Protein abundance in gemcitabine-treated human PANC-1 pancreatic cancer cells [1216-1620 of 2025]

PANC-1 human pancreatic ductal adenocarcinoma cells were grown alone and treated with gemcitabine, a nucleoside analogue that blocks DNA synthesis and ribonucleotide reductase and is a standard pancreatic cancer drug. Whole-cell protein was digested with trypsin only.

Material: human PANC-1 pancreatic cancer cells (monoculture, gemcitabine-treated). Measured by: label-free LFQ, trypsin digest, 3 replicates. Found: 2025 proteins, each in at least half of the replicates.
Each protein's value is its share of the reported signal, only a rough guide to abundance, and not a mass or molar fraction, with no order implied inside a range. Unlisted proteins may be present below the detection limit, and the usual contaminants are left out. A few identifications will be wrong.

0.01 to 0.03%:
gene,protein
AASDHPPT,L-aminoadipate-semialdehyde dehydrogenase-phosphopantetheinyl transferase
ABCF3,ATP-binding cassette sub-family F member 3
ABHD10,"Palmitoyl-protein thioesterase ABHD10, mitochondrial"
ABLIM1,Actin-binding LIM protein 1
ABR,Active breakpoint cluster region-related protein
ACADVL,"Very long-chain specific acyl-CoA dehydrogenase, mitochondrial"
ACTR10,Actin-related protein 10
AHCYL1/AHCYL2,S-adenosylhomocysteine hydrolase-like protein 1
AK4,"Adenylate kinase 4, mitochondrial"
AK6,Adenylate kinase isoenzyme 6
AKT1S1,Proline-rich AKT1 substrate 1
ANK3,Ankyrin-3
APEH,Acylamino-acid-releasing enzyme
ARF5,ADP-ribosylation factor 5
ATG16L1,Autophagy-related protein 16-1
ATG3,Ubiquitin-like-conjugating enzyme ATG3
ATP6V1A,V-type proton ATPase catalytic subunit A
ATP6V1B2,"V-type proton ATPase subunit B, brain isoform"
ATP6V1E1,V-type proton ATPase subunit E 1
ATP6V1G1,V-type proton ATPase subunit G 1
ATXN10,Ataxin-10
ATXN2,Ataxin-2
BAG6,Large proline-rich protein BAG6
BRCC3,Lys-63-specific deubiquitinase BRCC36
BROX,BRO1 domain-containing protein BROX
C11orf54,Ester hydrolase C11orf54
CCDC124,Coiled-coil domain-containing protein 124
CD2AP,CD2-associated protein
CEP170,Centrosomal protein of 170 kDa
CHID1,Chitinase domain-containing protein 1
CHMP1A,Charged multivesicular body protein 1a
CHMP3,Charged multivesicular body protein 3
CIAO2B,Cytosolic iron-sulfur assembly component 2B
CLINT1,Clathrin interactor 1
CLPX,"ATP-dependent clpX-like chaperone, mitochondrial"
CLUH,Clustered mitochondria protein homolog
CMBL,Carboxymethylenebutenolidase homolog
CMC4,Cx9C motif-containing protein 4
CNPY3,Protein canopy homolog 3
COA4,"Cytochrome c oxidase assembly factor 4 homolog, mitochondrial"
COPE,Coatomer subunit epsilon
COPS3,COP9 signalosome complex subunit 3
COX5A,"Cytochrome c oxidase subunit 5A, mitochondrial"
CSK,Tyrosine-protein kinase CSK
CSNK2A1/CSNK2A3,Casein kinase II subunit alpha
CTSC,Dipeptidyl peptidase 1
CUL3,Cullin-3
CUL4B,Cullin-4B
CUL5,Cullin-5
CYB5B,Cytochrome b5 type B
CYFIP1,Cytoplasmic FMR1-interacting protein 1
DDX42,ATP-dependent RNA helicase DDX42
DEK,Protein DEK
DHFR,Dihydrofolate reductase
DHX9,ATP-dependent RNA helicase A
DNAAF5,Dynein axonemal assembly factor 5
DNAJC2,DnaJ homolog subfamily C member 2
DNAJC7,DnaJ homolog subfamily C member 7
DNPH1,5-hydroxymethyl-dUMP N-hydrolase
DYNC1LI2,Cytoplasmic dynein 1 light intermediate chain 2
ECHDC1,Ethylmalonyl-CoA decarboxylase
ECI1,"Enoyl-CoA delta isomerase 1, mitochondrial"
EEF1E1,Eukaryotic translation elongation factor 1 epsilon-1
EFTUD2,116 kDa U5 small nuclear ribonucleoprotein component
EIF2AK2,"Interferon-induced, double-stranded RNA-activated protein kinase"
EIF2B3,Translation initiation factor eIF2B subunit gamma
ELAVL1,ELAV-like protein 1
EPS8L2,Epidermal growth factor receptor kinase substrate 8-like protein 2
ERH,Enhancer of rudimentary homolog
ERRFI1,ERBB receptor feedback inhibitor 1
FAU,Ubiquitin-like FUBI-ribosomal protein eS30 fusion protein
FBXO2,F-box only protein 2
FLYWCH2,FLYWCH family member 2
GBE1,"1,4-alpha-glucan-branching enzyme"
GEMIN5,Gem-associated protein 5
GET3,ATPase GET3
GMPR2,GMP reductase 2
GNPDA1,Glucosamine-6-phosphate deaminase 1
GPS1,COP9 signalosome complex subunit 1
GSTK1,Glutathione S-transferase kappa 1
H1-0,Histone H1.0
HAGH,"Hydroxyacylglutathione hydrolase, mitochondrial"
HBS1L,HBS1-like protein
HIBADH,"3-hydroxyisobutyrate dehydrogenase, mitochondrial"
HIBCH,"3-hydroxyisobutyryl-CoA hydrolase, mitochondrial"
HK1,Hexokinase-1
HLTF,Helicase-like transcription factor
HNRNPH2,Heterogeneous nuclear ribonucleoprotein H2
HP1BP3,Heterochromatin protein 1-binding protein 3
HS1BP3,HCLS1-binding protein 3
HSPA14,Heat shock 70 kDa protein 14
ICAM1,Intercellular adhesion molecule 1
IFI35,Interferon-induced 35 kDa protein
IGF2R,Cation-independent mannose-6-phosphate receptor
IK,Protein Red
IPO9,Importin-9
ITGA2,Integrin alpha-2
KCMF1,E3 ubiquitin-protein ligase KCMF1
KGD4,Alpha-ketoglutarate dehydrogenase component 4
KIF4A,Chromosome-associated kinesin KIF4A
LACTB2,Endoribonuclease LACTB2
LAMP1,Lysosome-associated membrane glycoprotein 1
LAMP2,Lysosome-associated membrane glycoprotein 2
LONP1,"Lon protease homolog, mitochondrial"
LRRC59,Leucine-rich repeat-containing protein 59
LSM14A,Protein LSM14 homolog A
LYPLA2,Acyl-protein thioesterase 2
MAGOH/MAGOHB,Protein mago nashi homolog
MAP2K2,Dual specificity mitogen-activated protein kinase kinase 2
MRI1,Methylthioribose-1-phosphate isomerase
MRPL37,Large ribosomal subunit protein mL37
MRPL47,Large ribosomal subunit protein uL29m
MRPL49,Large ribosomal subunit protein mL49
MRPS16,Small ribosomal subunit protein bS16m
MRPS30,Large ribosomal subunit protein mL65
MRTFB/MRTFA,Myocardin-related transcription factor B
MSH6,DNA mismatch repair protein Msh6
MTHFD1L,"Monofunctional C1-tetrahydrofolate synthase, mitochondrial"
MTREX,Exosome RNA helicase MTR4
MYCBP,c-Myc-binding protein
MYOF,Myoferlin
NAPG,Gamma-soluble NSF attachment protein
NCAPH,Condensin complex subunit 2
NCKAP1,Nck-associated protein 1
NDRG3,Protein NDRG3
NELFB,Negative elongation factor B
NHLRC2,NHL repeat-containing protein 2
NLN,"Neurolysin, mitochondrial"
NMI,N-myc-interactor
NMT1,Glycylpeptide N-tetradecanoyltransferase 1
NQO2,Ribosyldihydronicotinamide dehydrogenase [quinone]
NUCB2,Nucleobindin-2
OGT,UDP-N-acetylglucosamine--peptide N-acetylglucosaminyltransferase 110 kDa subunit
OSTF1,Osteoclast-stimulating factor 1
PAF1,RNA polymerase II-associated factor 1 homolog
PAPSS1,Bifunctional 3'-phosphoadenosine 5'-phosphosulfate synthase 1
PAWR,PRKC apoptosis WT1 regulator protein
PBK,Lymphokine-activated killer T-cell-originated protein kinase
PCLAF,PCNA-associated factor
PCYT1A,Choline-phosphate cytidylyltransferase A
PDHA1,"Pyruvate dehydrogenase E1 component subunit alpha, somatic form, mitochondrial"
PDHX,"Pyruvate dehydrogenase protein X component, mitochondrial"
PDLIM7,PDZ and LIM domain protein 7
PFKM,"ATP-dependent 6-phosphofructokinase, muscle type"
PGM2,Phosphopentomutase
PICALM,Phosphatidylinositol-binding clathrin assembly protein
PIP4K2C,Phosphatidylinositol 5-phosphate 4-kinase type-2 gamma
PITPNA,Phosphatidylinositol transfer protein alpha isoform
PITRM1,"Presequence protease, mitochondrial"
PLEKHG2,Pleckstrin homology domain-containing family G member 2
PLOD1,"Procollagen-lysine,2-oxoglutarate 5-dioxygenase 1"
POLR2A,DNA-directed RNA polymerase II subunit RPB1
POLR2E,"DNA-directed RNA polymerases I, II, and III subunit RPABC1"
POLR2H,"DNA-directed RNA polymerases I, II, and III subunit RPABC3"
PPAT,Amidophosphoribosyltransferase
PPP1CB,Serine/threonine-protein phosphatase PP1-beta catalytic subunit
PPP1R8,Nuclear inhibitor of protein phosphatase 1
PPP2R5D,Serine/threonine-protein phosphatase 2A 56 kDa regulatory subunit delta isoform
PPP3CA,Protein phosphatase 3 catalytic subunit alpha
PQBP1,Polyglutamine-binding protein 1
PRKCA,Protein kinase C alpha type
PRPF6,Pre-mRNA-processing factor 6
PRPF8,Pre-mRNA-processing-splicing factor 8
PRPS2,Ribose-phosphate pyrophosphokinase 2
PRRC2C,Protein PRRC2C
PSMB4,Proteasome subunit beta type-4
PSMD5,26S proteasome non-ATPase regulatory subunit 5
PSPC1,Paraspeckle component 1
PSPH,Phosphoserine phosphatase
PTPN11,Tyrosine-protein phosphatase non-receptor type 11
Q6ZSR9,Uncharacterized protein FLJ45252
QKI,KH domain-containing RNA-binding protein QKI
RAB14,Ras-related protein Rab-14
RAB21,Ras-related protein Rab-21
RAB35,Ras-related protein Rab-35
RAD23A,UV excision repair protein RAD23 homolog A
RBM12,RNA-binding protein 12
RBM25,RNA-binding protein 25
RBMX,"RNA-binding motif protein, X chromosome"
RHPN2/RHPN2P1,Rhophilin-2
RPAP3,RNA polymerase II-associated protein 3
RPL36AL/RPL36A,Ribosomal protein eL42-like
RPL37,Large ribosomal subunit protein eL37
RSU1,Ras suppressor protein 1
RWDD1,RWD domain-containing protein 1
SDCBP,Syntenin-1
SDF2L1,Stromal cell-derived factor 2-like protein 1
SDHA,"Succinate dehydrogenase [ubiquinone] flavoprotein subunit, mitochondrial"
SEC23B,Protein transport protein Sec23B
SEC24C,Protein transport protein Sec24C
SEPTIN8,Septin-8
SH3GL1,Endophilin-A2
SMAD3,Mothers against decapentaplegic homolog 3
SMARCC1,SWI/SNF complex subunit SMARCC1
SMARCE1,SWI/SNF-related matrix-associated actin-dependent regulator of chromatin subfamily E member 1
SMU1,WD40 repeat-containing protein SMU1
SNRPA1,U2 small nuclear ribonucleoprotein A'
SNX9,Sorting nexin-9
SPC24,Kinetochore protein Spc24
SPR,Sepiapterin reductase
SQOR,"Sulfide:quinone oxidoreductase, mitochondrial"
SRP68,Signal recognition particle subunit SRP68
SRSF2,Serine/arginine-rich splicing factor 2
SRSF3,Serine/arginine-rich splicing factor 3
SRSF6/SRSF5/SRSF4,Serine/arginine-rich splicing factor 6
STK26,Serine/threonine-protein kinase 26
SUCLA2,"Succinate--CoA ligase [ADP-forming] subunit beta, mitochondrial"
SYAP1,Synapse-associated protein 1
TACC2,Transforming acidic coiled-coil-containing protein 2
TAX1BP3,Tax1-binding protein 3
TBCD,Tubulin-specific chaperone D
TCEAL3/TCEAL5,Transcription elongation factor A protein-like 3
THOC1,THO complex subunit 1
THOP1,Thimet oligopeptidase
THUMPD1,THUMP domain-containing protein 1
TIMM44,Mitochondrial import inner membrane translocase subunit TIM44
TIMM8A,Mitochondrial import inner membrane translocase subunit Tim8 A
TJP1,Tight junction protein 1
TNKS1BP1,182 kDa tankyrase-1-binding protein
TOLLIP,Toll-interacting protein
TPD52,Tumor protein D52
TPP2,Tripeptidyl-peptidase 2
TPX2,Targeting protein for Xklp2
TRIM21,E3 ubiquitin-protein ligase TRIM21
TRIM47,E3 ubiquitin-protein ligase TRIM47
TRIP10,Cdc42-interacting protein 4
TRIP12,E3 ubiquitin-protein ligase TRIP12
TRMT1,tRNA (guanine(26)-N(2))-dimethyltransferase
TRMT10C,tRNA methyltransferase 10 homolog C
TSC22D1,TSC22 domain family protein 1
TSNAX,Translin-associated protein X
TSSC4,U5 small nuclear ribonucleoprotein TSSC4
TUBG1/TUBG2,Tubulin gamma-1 chain
TXNDC9,Thioredoxin domain-containing protein 9
UACA,Uveal autoantigen with coiled-coil domains and ankyrin repeats
UBE2C,Ubiquitin-conjugating enzyme E2 C
UBE2S,Ubiquitin-conjugating enzyme E2 S
UBFD1,Ubiquitin domain-containing protein UBFD1
UBL4A,Ubiquitin-like protein 4A
UBLCP1,Ubiquitin-like domain-containing CTD phosphatase 1
UBR4,E3 ubiquitin-protein ligase UBR4
UBR7,Putative E3 ubiquitin-protein ligase UBR7
UCHL3,Ubiquitin carboxyl-terminal hydrolase isozyme L3
UCHL5,Ubiquitin carboxyl-terminal hydrolase isozyme L5
UFD1,Ubiquitin recognition factor in ER-associated degradation protein 1
UPP1,Uridine phosphorylase 1
VPS26A,Vacuolar protein sorting-associated protein 26A
VPS26B,Vacuolar protein sorting-associated protein 26B
VPS37B,Vacuolar protein sorting-associated protein 37B
WBP11,WW domain-binding protein 11
WDR4,tRNA (guanine-N(7)-)-methyltransferase non-catalytic subunit WDR4
XPNPEP1,Xaa-Pro aminopeptidase 1
XRN2,5'-3' exoribonuclease 2
YTHDF2,YTH domain-containing family protein 2
ZC3H15,Zinc finger CCCH domain-containing protein 15
ZNF185,Zinc finger protein 185

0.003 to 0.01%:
gene,name
AAK1,AP2-associated protein kinase 1
ACAD9,"Complex I assembly factor ACAD9, mitochondrial"
ACSL4,Long-chain-fatty-acid--CoA ligase 4
ACYP1,Acylphosphatase-1
AFDN,Afadin
ALDH7A1,Alpha-aminoadipic semialdehyde dehydrogenase
ANPEP,Aminopeptidase N
ARHGAP17,Rho GTPase-activating protein 17
ARMC6,Armadillo repeat-containing protein 6
ASPH,Aspartyl/asparaginyl beta-hydroxylase
ASPSCR1,Tether containing UBX domain for GLUT4
ATL3,Atlastin-3
BCL10,B-cell lymphoma/leukemia 10
BIN1,Myc box-dependent-interacting protein 1
BOLA3,BolA-like protein 3
BRK1,Protein BRICK1
CAMK2D,Calcium/calmodulin-dependent protein kinase type II subunit delta
CCNB1,G2/mitotic-specific cyclin-B1
CHD4,Chromodomain-helicase-DNA-binding protein 4
COPS6,COP9 signalosome complex subunit 6
CPSF3,Cleavage and polyadenylation specificity factor subunit 3
CPSF7,Cleavage and polyadenylation specificity factor subunit 7
CTNNA1,Catenin alpha-1
CUL2,Cullin-2
CWC15,Spliceosome-associated protein CWC15 homolog
DARS2,"Aspartate--tRNA ligase, mitochondrial"
DCTN4,Dynactin subunit 4
DDX19A/DDX19B,ATP-dependent RNA helicase DDX19A
DDX23,Probable ATP-dependent RNA helicase DDX23
DDX43,Probable ATP-dependent RNA helicase DDX43
DIABLO,Diablo IAP-binding mitochondrial protein
DNASE2,Deoxyribonuclease-2-alpha
DNMT1,DNA (cytosine-5)-methyltransferase 1
DPP9,Dipeptidyl peptidase 9
DRG2,Developmentally-regulated GTP-binding protein 2
ECPAS,Proteasome adapter and scaffold protein ECM29
EDC4,Enhancer of mRNA-decapping protein 4
EIF2B2,Translation initiation factor eIF2B subunit beta
EPS15,Epidermal growth factor receptor substrate 15
FIP1L1,Pre-mRNA 3'-end-processing factor FIP1
GBF1,Golgi-specific brefeldin A-resistance guanine nucleotide exchange factor 1
GCLC,Glutamate--cysteine ligase catalytic subunit
GGH,Gamma-glutamyl hydrolase
GLA,Alpha-galactosidase A
GNG5,Guanine nucleotide-binding protein G(I)/G(S)/G(O) subunit gamma-5
GTF2F1,General transcription factor IIF subunit 1
HINT2,Adenosine 5'-monophosphoramidase HINT2
HMBS,Porphobilinogen deaminase
HMCES,Abasic site processing protein HMCES
HMGN4,High mobility group nucleosome-binding domain-containing protein 4
HNRNPLL,Heterogeneous nuclear ribonucleoprotein L-like
HSD17B4,Peroxisomal multifunctional enzyme type 2
IGF2BP2,Insulin-like growth factor 2 mRNA-binding protein 2
IL18,Interleukin-18
INF2,Inverted formin-2
INTS13,Integrator complex subunit 13
ISG15,Ubiquitin-like protein ISG15
ISOC1,Isochorismatase domain-containing protein 1
ITGA3,Integrin alpha-3
KDM1A,Lysine-specific histone demethylase 1A
KIF11,Kinesin-like protein KIF11
KIF2A,Kinesin-like protein KIF2A
KIF3B,Kinesin-like protein KIF3B
KLC2,Kinesin light chain 2
LARP1,La-related protein 1
LUC7L,Putative RNA-binding protein Luc7-like 1
MAGED2,Melanoma-associated antigen D2
MAP2K3,Dual specificity mitogen-activated protein kinase kinase 3
MRPL15,Large ribosomal subunit protein uL15m
MRPL43,Large ribosomal subunit protein mL43
MRPL44,Large ribosomal subunit protein mL44
MRPL46,Large ribosomal subunit protein mL46
MRPS23,Small ribosomal subunit protein mS23
MRPS5,Small ribosomal subunit protein uS5m
MRPS9,Small ribosomal subunit protein uS9m
MSRB3,Methionine-R-sulfoxide reductase B3
MTHFS,5-formyltetrahydrofolate cyclo-ligase
MYPN,Myopalladin
NAGK,N-acetyl-D-glucosamine kinase
NAPA,Alpha-soluble NSF attachment protein
NENF,Neudesin
NR2C2AP,Nuclear receptor 2C2-associated protein
NRBP1,Nuclear receptor-binding protein
NRDC,Nardilysin
NTPCR,Cancer-related nucleoside-triphosphatase
NUCB1,Nucleobindin-1
NUP98,Nuclear pore complex protein Nup98-Nup96
OGFR,Opioid growth factor receptor
OXSR1,Serine/threonine-protein kinase OSR1
P4HA2,Prolyl 4-hydroxylase subunit alpha-2
PABPN1,Polyadenylate-binding protein 2
PAIP1,Polyadenylate-binding protein-interacting protein 1
PAPSS2,Bifunctional 3'-phosphoadenosine 5'-phosphosulfate synthase 2
PDCD6,Programmed cell death protein 6
PDCL3,Phosducin-like protein 3
PDIA5,Protein disulfide-isomerase A5
PELO,Protein pelota homolog
PPFIBP1,Liprin-beta-1
PPP1R7,Protein phosphatase 1 regulatory subunit 7
PRKACB,cAMP-dependent protein kinase catalytic subunit beta
PRPF3,U4/U6 small nuclear ribonucleoprotein Prp3
PRPF40A,Pre-mRNA-processing factor 40 homolog A
PSMB8,Proteasome subunit beta type-8
PTGES2,Prostaglandin E synthase 2
PTP4A2/PTP4A1,Protein tyrosine phosphatase type IVA 2
PUM1/PUM2,Pumilio homolog 1
PUS1,Pseudouridylate synthase 1 homolog
PUS7,Pseudouridylate synthase 7 homolog
PYGL,"Glycogen phosphorylase, liver form"
PYM1,Partner of Y14 and mago
RAE1,mRNA export factor RAE1
RANBP3,Ran-binding protein 3
RAP1GDS1,Rap1 GTPase-GDP dissociation stimulator 1
RBM24/RBM38,RNA-binding protein 24
RBM39,RNA-binding protein 39
RFC2,Replication factor C subunit 2
RMDN1,Regulator of microtubule dynamics protein 1
RNF213,E3 ubiquitin-protein ligase RNF213
RPA3,Replication protein A 14 kDa subunit
SAFB/SAFB2,Scaffold attachment factor B1
SART3,"Spliceosome associated factor 3, U4/U6 recycling protein"
SDF4,45 kDa calcium-binding protein
SMARCB1,SWI/SNF-related matrix-associated actin-dependent regulator of chromatin subfamily B member 1
SNRNP40,U5 small nuclear ribonucleoprotein 40 kDa protein
SPATS2L,SPATS2-like protein
SRSF11,Serine/arginine-rich splicing factor 11
STAT5B/STAT5A,Signal transducer and activator of transcription 5B
STK38,Serine/threonine-protein kinase 38
SYMPK,Symplekin
TAF15,TATA-binding protein-associated factor 2N
TFAM,"Transcription factor A, mitochondrial"
THOC3,THO complex subunit 3
THOC5,THO complex subunit 5
TMED10,Transmembrane emp24 domain-containing protein 10
TOMM34,Mitochondrial import receptor subunit TOM34
TP53I3,Quinone oxidoreductase PIG3
TRIP13,Pachytene checkpoint protein 2 homolog
UBA5,Ubiquitin-like modifier-activating enzyme 5
UBAP2,Ubiquitin-associated protein 2
UBE2G1,Ubiquitin-conjugating enzyme E2 G1
UNC45A,Protein unc-45 homolog A
UPF1,Regulator of nonsense transcripts 1
USP15,Ubiquitin carboxyl-terminal hydrolase 15
WDR44,WD repeat-containing protein 44
WTAP,Pre-mRNA-splicing regulator WTAP
XRCC4,DNA repair protein XRCC4
YARS2,"Tyrosine--tRNA ligase, mitochondrial"
YY1/YY2,Transcriptional repressor protein YY1
ZC3HAV1L,Zinc finger CCCH-type antiviral protein 1-like